## Golgin A3 (Golga3), Rattus norvegicus

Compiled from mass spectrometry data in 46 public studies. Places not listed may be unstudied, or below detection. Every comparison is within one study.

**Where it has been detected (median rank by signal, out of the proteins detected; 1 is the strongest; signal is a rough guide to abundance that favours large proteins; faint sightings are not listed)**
  neurointermediate lobe of pituitary | #380 of 7400 (2 studies, 260 to 500)
  prostate | #920 of 3900 (1 study)
  heart | #1200 of 4600 (5 studies, 720 to 3000)
  NR8383 cells | #1400 of 6000 (1 study)
  spinal cord | #1500 of 6700 (2 studies, 790 to 2200)
  cortical neurons | #1300 of 4700 (1 study)
  INS-1E cells | #1500 of 6300 (2 studies, 1400 to 1600)
  INS-1 cells | #1500 of 5000 (1 study)
  left atrium | #1700 of 5600 (1 study)
  neocortex | #1400 of 3300 (1 study)
  right atrium | #1800 of 5700 (1 study)
  hippocampus | #1700 of 5000 (6 studies, 1300 to 3100)
  cardiomyocytes | #1600 of 4000 (3 studies, 930 to 1600)
  astrocytes | #1500 of 3700 (1 study)
  frontal cortex | #1900 of 5800 (2 studies, 1100 to 2800)
  left ventricle | #1900 of 5400 (1 study)
  cultured neuronal cells | #2100 of 6300 (1 study)
  right ventricle | #2000 of 5300 (1 study)
  cardiac fibroblasts | #1500 of 2800 (1 study)
  cardiomyocyte-neuron co-culture | #1400 of 2500 (1 study)
  submandibular gland | #2000 of 4700 (1 study)
  bone marrow mesenchymal stromal cells | #2500 of 7300 (1 study)
  medial prefrontal cortex | #2200 of 4500 (1 study)
  PC12 cells | #2000 of 3900 (1 study)
  heart left ventricle | #2100 of 3300 (2 studies, 2000 to 2200)
  medial amygdala | #2500 of 4500 (1 study)
  RCS cells | #2200 of 3400 (1 study)
  atrial cardiomyocytes | #2700 of 4400 (1 study)
  liver | #2700 of 4100 (3 studies, 1300 to 3700)
  nucleus accumbens | #3300 of 5900 (2 studies, 1900 to 4600)
  glomerulus | #3400 of 6200 (1 study)
  trigeminal ganglion | #3200 of 4800 (1 study)
  kidney | #4200 of 7600 (2 studies, 4000 to 4300)
  kidney tubules | #3900 of 5900 (1 study)

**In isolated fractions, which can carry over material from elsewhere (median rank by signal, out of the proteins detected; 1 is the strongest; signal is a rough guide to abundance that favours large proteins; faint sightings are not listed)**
  INS-1E cells, cytoplasm | #760 of 6800 (1 study)
  INS-1E cells, nucleus | #890 of 9300 (1 study)
  frontal cortex, synaptosomes | #930 of 6700 (1 study)

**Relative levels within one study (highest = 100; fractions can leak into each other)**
  fractions of INS-1E cells: cytoplasm 100, nucleus 97, whole 36, membranes 6

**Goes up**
  3 days of differentiation vs undifferentiated myoblasts, in membrane-enriched fraction of rat L6 myoblast cell line differentiated into myotubes: 1.6× (n=3)
  7-day myotubes vs undifferentiated myoblasts, in membrane-enriched fraction of rat L6 myoblast cell line differentiated into myotubes: 1.6× (n=3)

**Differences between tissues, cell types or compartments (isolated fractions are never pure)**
  cytoplasm vs total lysate, in Rattus norvegicus INS-1E cells: 2× higher (n=3)
  membrane fraction vs total lysate, in Rattus norvegicus INS-1E cells: 6.8× lower (n=3)
  nucleus vs total lysate, in Rattus norvegicus INS-1E cells: 2.4× higher (n=3)

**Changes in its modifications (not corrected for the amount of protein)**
  S1343 phosphorylation (A0A0G2K5A4): hyperosmotic stress vs untreated, in differentiated rat L6 myotubes: 1.6× lower (n=3)
  S239 phosphorylation (A0A0G2K5A4): aripiprazole vs untreated, in differentiated rat L6 myotubes: 15× higher (n=4)
  S239 phosphorylation (A0A0G2K5A4): AICAR and A-769662 vs untreated, in differentiated rat L6 myotubes: 8.2× higher (n=3)
  S242 phosphorylation (A0A0G2K5A4): aripiprazole vs untreated, in differentiated rat L6 myotubes: quantified only in aripiprazole (n=4)
  S341 phosphorylation (A0A0G2K5A4): hyperosmotic stress vs untreated, in differentiated rat L6 myotubes: 1.8× lower (n=3)
  S939 phosphorylation (A0A0G2K5A4): aripiprazole vs untreated, in differentiated rat L6 myotubes: quantified only in aripiprazole (n=4)